Zinc finger and BTB domain-containing protein 8A (ZBTB8A) in Homo sapiens

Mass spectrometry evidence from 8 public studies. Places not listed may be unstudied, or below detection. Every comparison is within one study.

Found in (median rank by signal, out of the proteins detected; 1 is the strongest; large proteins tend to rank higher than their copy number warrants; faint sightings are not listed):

D283 Med cells  no. 6500 of 9600 (1 study)

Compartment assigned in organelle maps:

nucleus  NCI-H2009 cells, NCI-H727 cells
nucleosol  MCF7 cells

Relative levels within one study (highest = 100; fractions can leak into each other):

RPMI-8402 cells 100, 697 cells 61, NALM-6 cells 60, Jurkat cells 57, down to MN-60 cells 16

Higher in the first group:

migrasomes purified from human 786-O renal carcinoma cells; ITM2B knockdown vs control: 1.5x (n=3)

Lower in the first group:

cultured human cells; covalent PIN1 inhibitor CL41 vs DMSO: 1.4x (n=2)
human KOLF2.1J iPSCs differentiated into neurons in culture; day 7 of neuronal differentiation vs undifferentiated iPSCs: 71x (n=5)

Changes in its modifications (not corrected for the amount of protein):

S167 phosphorylation (Q96BR9): human pluripotent stem cells differentiating into cerebral organoids; 4 days vs 0 min of differentiation: 1.5x lower (n=4)
S167 phosphorylation (Q96BR9): human pluripotent stem cells differentiating into cerebral organoids; 8 days vs 0 min of differentiation: 1.8x lower (n=4)